# Glucosinolate hydrolysis products in kohlrabi (Brassica oleracea var. gongylodes) leaf stalk

Petioles of the third-youngest leaf were collected from mature kohlrabi plants and freeze-dried. Rewetting the ground tissue let the endogenous myrosinase hydrolyse its glucosinolates, and the volatile isothiocyanates and nitriles were quantified by GC-MS. The epithiospecifier protein and related proteins decide how much of each glucosinolate ends up as a nitrile rather than an isothiocyanate.

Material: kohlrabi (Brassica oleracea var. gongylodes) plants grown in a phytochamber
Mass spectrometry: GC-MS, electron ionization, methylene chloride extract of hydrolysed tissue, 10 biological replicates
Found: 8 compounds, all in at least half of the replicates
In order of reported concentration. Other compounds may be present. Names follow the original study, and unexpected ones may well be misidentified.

molecule,seen_in
Sulforaphane,10/10
5-(Methylsulfinyl)pentanenitrile,10/10
4-(Methylsulfinyl)butanenitrile,10/10
Iberin,10/10
Erucin,10/10
Iberverin,10/10
Indole-3-acetonitrile,5/10
1-Methoxyindole-3-acetonitrile,5/10

Sulforaphane and iberin, the isothiocyanates from glucoraphanin and glucoiberin, are prominent. Two methylsulfinylalkyl nitriles, including the glucoraphanin nitrile, are also abundant.